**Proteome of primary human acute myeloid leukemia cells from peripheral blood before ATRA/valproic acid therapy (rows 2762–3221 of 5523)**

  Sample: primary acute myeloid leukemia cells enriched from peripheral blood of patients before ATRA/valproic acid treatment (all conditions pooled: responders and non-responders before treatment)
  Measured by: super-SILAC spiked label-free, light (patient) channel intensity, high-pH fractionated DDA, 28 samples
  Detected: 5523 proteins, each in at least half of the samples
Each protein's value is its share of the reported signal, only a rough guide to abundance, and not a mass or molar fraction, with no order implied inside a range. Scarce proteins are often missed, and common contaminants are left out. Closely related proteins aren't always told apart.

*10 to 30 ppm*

  AASDHPPT
  AATF
  ABCF2
  ABI1
  ACAP2
  ACOT8
  ACP1
  ACTBL2
  ACTR1B
  ADPRS
  AGL
  AGO2
  AGPAT1
  AGPAT2
  AK4
  AKAP13
  AKR1C3
  ALG2
  ANO6
  AP1S1
  AP3S1
  AP5Z1
  APOB
  ARHGEF17
  ARHGEF18
  ARHGEF7
  ARL2
  ARL6IP4
  ARMC1
  ARMT1
  ARPC1A
  ARSA
  ASF1A
  ASS1
  ATP6V0D2
  ATP6V1D
  ATP6V1F
  BAG2
  BAK1
  BCKDK
  BCL11A
  BCL7C
  BRD2
  BST2
  BTAF1
  C15orf40
  C2CD5
  C8orf82
  CARD9
  CAVIN2
  CBL
  CD163
  CD300A
  CD59
  CD81
  CD93
  CDA
  CDIPT
  CDK1
  CDK9
  CEACAM1
  CEACAM8
  CENPC
  CENPV
  CEP89
  CERS2
  CERT1
  CHCHD4
  CHD1L
  CHLSN
  CHMP4A
  CLASP2
  CLCN7
  CLEC11A
  CLIP2
  CLPTM1L
  CLYBL
  CMC1
  CMTR1
  CNOT7
  COA7
  COL1A2
  COMMD2
  COMMD4
  CROCC
  CRTAP
  CSNK1A1/CSNK1A1L
  CST3
  CST7
  CTBS
  CTDP1
  CUL2
  CUL4B
  CUL5
  CWC22
  CYP51A1
  DAGLB
  DAXX
  DBR1
  DCAF7
  DCUN1D1
  DDB2
  DDX52
  DEGS1
  DENND5A
  DGKA
  DHTKD1
  DHX34
  DMAP1
  DNAJC19
  DNAJC5
  DNMT3A
  DNTTIP1
  DOCK10
  DOK2
  DTX3L
  EDC3
  EEFSEC
  EHD4
  EHMT1
  EIF2B1
  EIF2B3
  EIF2B5
  EIPR1
  ELMO2
  ELP1
  EMC7
  EML4
  EPB42
  ERCC5
  ERG
  ERGIC2
  ERGIC3
  ERLEC1
  EVI2B
  FAF1
  FAHD2B
  FCGR2A
  FES
  FIBP
  FMR1
  FOCAD
  FOXRED1
  FUCA1
  FXR2
  GADD45GIP1
  GCSH
  GEMIN4
  GMPPA
  GNG2
  GNPAT
  GOLT1B
  GON7
  GPAT3
  GPATCH11
  GPD1L
  GPKOW
  GPX7
  GRK6
  GSDMD
  GTF2B
  GTF2H4
  GTF3C3
  H2AX
  HABP2
  HAGH
  HDAC3
  HELZ
  HMGCS1
  HMGN5
  HSPBP1
  HTATIP2
  IDI1
  IGBP1
  IGHG3
  IKBIP
  IKZF4
  INF2
  INTS11
  INTS7
  INTS9
  IPO11
  IRF5
  ISOC1
  ISY1
  JAGN1
  KDM2A
  KIAA2013
  KIF13B
  KLC1
  KMT2A
  KYAT3
  LACTB2
  LAIR1
  LARP4B
  LDAH
  LIG1
  LILRB3
  LLPH
  LMTK2
  LPGAT1
  LRRC25
  LRRFIP2
  LSM1
  LUC7L
  MAN2A1
  MAP2K2
  MAPK3
  MARCHF5
  MAST3
  MCEMP1
  MED15
  MED24
  MEN1
  MIA2
  MLYCD
  MMGT1
  MPC1
  MPI
  MRC2
  MRI1
  MROH1
  MRPL10
  MRPL16
  MRPL22
  MRPL40
  MRPL41
  MRPL50
  MRPL54
  MRPL9
  MRPS16
  MRPS17
  MRPS18A
  MRPS18B
  MRPS26
  MRPS28
  MRPS30
  MRPS6
  MRRF
  MSRA
  MT-ATP8
  MT-ND1
  MTHFD2
  MX2
  MYG1
  MYLK
  MYO5A
  MYO5C
  NACC1
  NCAPD2
  NCAPG2
  NCAPH
  NCEH1
  NDRG3
  NDUFA1
  NDUFAF4
  NDUFB3
  NDUFS6
  NEU1
  NFIC
  NFYC
  NGDN
  NIF3L1
  NME1
  NMI
  NMNAT1
  NOL7
  NSD3
  NUDT16L1
  NVL
  OGA
  OGFR
  ORMDL1
  OS9
  OXA1L
  OXSM
  PADI2
  PAIP1
  PAK1IP1
  PARN
  PARP14
  PAXBP1
  PBDC1
  PDPK1/PDPK2P
  PDXDC1
  PEX14
  PEX3
  PFDN4
  PGLYRP1
  PGP
  PHACTR2
  PHC2
  PIGU
  PIH1D1
  PIK3CD
  PIN4
  PLP2
  PLSCR1
  PMVK
  PNKD
  PNO1
  PNPO
  POLR1E
  POLR1F
  PPAN
  PPM1H
  PPOX
  PPP1R21
  PPP1R9B
  PPP2R5D
  PPP6R3
  PPWD1
  PRAM1
  PREX1
  PRKAA1
  PRKCA
  PRPS2
  PSMB5
  PSMG1
  PSTPIP1
  PTMS
  PTPN12
  PTPN7
  PTPRE
  PTTG1IP
  PWP1
  PXK
  QSOX1
  QTRT1
  RAB3GAP1
  RAB4A
  RAB8B
  RABL3
  RABL6
  RAD23A
  RALA
  RAP1A
  RBM19
  RBM34
  RDH13
  RDX
  RELA
  RETREG3
  REXO2
  RFLNB
  RGPD3
  RIC8A
  RIOX1
  RNF2
  ROCK1
  ROCK2
  RPP30
  RPS27L
  RPS4Y1
  RPS6KA4
  RPTOR
  RRAGA
  RSRC2
  RTN1
  SASH3
  SCLY
  SCRIB
  SCYL1
  SDHD
  SEC24A
  SEC24D
  SETD3
  SFSWAP
  SGPL1
  SH3GLB2
  SHOC2
  SIGLEC5
  SIGLEC9
  SKAP2
  SKIC2
  SLC25A40
  SLC27A2
  SLC27A3
  SLC2A5
  SLC30A7
  SLC35B2
  SLK
  SMAP2
  SP1
  SPARC
  SPART
  SPECC1
  SPG21
  SPNS1
  SPPL2A
  SRBD1
  SRGAP2/SRGAP2B/SRGAP2C
  SRP19
  STARD9
  STAT5B
  STAU1
  STRIP1
  STX12
  STX18
  STX8
  SURF6
  SUZ12
  SYNE2
  SYTL1
  TACO1
  TASOR
  TBC1D9B
  TBCE
  TBK1
  TEX264
  TGM2
  THBS4
  THOC7
  TIMM10
  TIMM17B
  TIMM8B
  TLE3
  TMED1
  TMED3
  TMEM192
  TMLHE
  TNPO2
  TOE1
  TOMM7
  TPRKB
  TRAPPC3
  TRIM33
  TRMT2A
  TRMT61B
  TSPAN14
  TYROBP
  UBA5
  UBA52
  UBL5
  UGDH
  UHRF2
  USP24
  UTP15
  UTP3
  UXS1
  VAMP5
  VPS26B
  VPS33B
  VPS36
  VPS45
  VTI1B
  VWF
  WDFY4
  WDHD1
  WDR7
  WIPF1
  YIPF3
  YME1L1
  ZC3HC1
  ZEB1
  ZFPL1
  ZMYM3
  ZNF384
  ZNF574
  ZNF622